# Sus scrofa Dynein light intermediate chain (DYNC1LI1)

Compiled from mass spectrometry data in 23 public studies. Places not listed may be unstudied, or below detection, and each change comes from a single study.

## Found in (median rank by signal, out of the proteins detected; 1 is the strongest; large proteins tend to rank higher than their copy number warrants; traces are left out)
- cerebral cortex  no. 690 of 4600 (1 study)
- pituitary gland  no. 860 of 6400 (1 study)
- caudate nucleus  no. 840 of 5100 (1 study)
- granulosa cells  no. 890 of 4300 (1 study)
- peripheral blood mononuclear cells  no. 840 of 2800 (1 study)
- pancreatic ductal organoids  no. 1500 of 8300 (1 study)
- skeletal muscle  no. 920 of 3000 (1 study)
- left atrium  no. 1300 of 5200 (1 study)
- left ventricle  no. 1200 of 5000 (1 study)
- right atrium  no. 1300 of 5200 (1 study)
- endometrium  no. 1400 of 5100 (1 study)
- right ventricle  no. 1400 of 5000 (1 study)
- oocytes  no. 820 of 1700 (1 study)
- jejunum  no. 1200 of 3500 (1 study)
- duodenum  no. 1200 of 3500 (1 study)
- stomach pylorus  no. 1200 of 3000 (1 study)
- cecum  no. 1300 of 3500 (1 study)
- liver  no. 1600 of 5600 (1 study)
- anterior pituitary cells  no. 1800 of 6400 (1 study)
- lung  no. 1500 of 4600 (1 study)
- pancreas  no. 1800 of 6500 (2 studies, 1600 to 2100)
- lung lower lobe  no. 1300 of 3200 (1 study)
- lung upper lobe  no. 1300 of 2900 (1 study)
- artery  no. 1100 of 2100 (1 study)
- lung  no. 1600 of 4200 (2 studies, 1100 to 2000)
- distal colon  no. 1400 of 3200 (1 study)
- longissimus dorsi muscle  no. 1800 of 5100 (1 study)
- IPEC-J2 cells  no. 1200 of 2000 (1 study)
- kidney  no. 1500 of 3300 (1 study)
- stomach fundus  no. 1400 of 2400 (1 study)
- airway leukocytes  no. 1500 of 2400 (1 study)
- ileum  no. 1800 of 3300 (1 study)
- heart left ventricle  no. 2000 of 3500 (1 study)
- proximal colon  no. 2100 of 3500 (1 study)